## Obscurin, cytoskeletal calmodulin and titin-interacting RhoGEF (OBSCN) in Sus scrofa

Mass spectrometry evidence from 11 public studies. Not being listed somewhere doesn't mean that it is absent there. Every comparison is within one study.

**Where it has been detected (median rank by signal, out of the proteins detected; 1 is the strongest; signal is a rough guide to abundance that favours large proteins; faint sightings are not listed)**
• longissimus dorsi muscle; #99 of 5100 (1 study)
• skeletal muscle; #91 of 1900 (2 studies, 71 to 110)
• fermented sausage (Sus scrofa with Lactococcus lactis); #140 of 1900 (1 study)
• heart left ventricle; #170 of 2400 (2 studies, 110 to 230)
• right atrium; #300 of 5200 (1 study)
• left ventricle; #290 of 5000 (1 study)
• left atrium; #340 of 5200 (1 study)
• right ventricle; #390 of 5000 (1 study)
• heart; #420 of 2400 (1 study)
• heart; #820 of 1400 (1 study)
• liver; #1000 of 1900 (1 study)
• pancreas; #3200 of 6000 (1 study)

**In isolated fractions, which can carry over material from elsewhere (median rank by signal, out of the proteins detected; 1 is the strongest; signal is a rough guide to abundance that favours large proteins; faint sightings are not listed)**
• heart, extracellular matrix; #68 of 530 (1 study)

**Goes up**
• 6 months vs 0 months old, large-body Lijiang pigs [longissimus dorsi muscle of large-body Lijiang pigs]: 1.7-fold (n=3)